## eutC Ethanolamine ammonia-lyase small subunit, Escherichia coli

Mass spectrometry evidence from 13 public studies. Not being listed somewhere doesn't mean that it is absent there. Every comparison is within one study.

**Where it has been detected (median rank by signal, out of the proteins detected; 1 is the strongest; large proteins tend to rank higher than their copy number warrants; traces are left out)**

• cultured cells  no. 1300 of 2400 (8 studies, middle half 1200 to 1400)
• cultured cells (Escherichia coli with Escherichia virus T7)  no. 1500 of 2700 (1 study)
• biofilm  no. 1500 of 2500 (1 study)

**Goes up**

• hfq deletion vs wild type [Escherichia coli K-12 MG1655 cells grown in Gutnick minimal medium and nitrogen-starved for 24 h]: 1.4x (n=3)

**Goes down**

• editing-deficient IleRS vs wild-type IleRS, both with clpB deletion and valine added [Escherichia coli K-12 cells]: 1.9x (n=4)
• valine added vs no addition, editing-deficient IleRS with clpB deletion [Escherichia coli K-12 cells]: 2x (n=4)
• valine added vs no addition, editing-deficient IleRS [Escherichia coli K-12 cells]: 1.8x (n=4)
• sdsR deletion vs wild type [Escherichia coli K-12 MG1655 cells grown in Gutnick minimal medium and nitrogen-starved for 24 h]: 1.9x (n=3)

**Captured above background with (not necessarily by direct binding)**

• Resc4 pull-down vs column without bait [soluble lysate of Escherichia coli on Ni-NTA columns]: quantified only in Resc4 bait (n=2)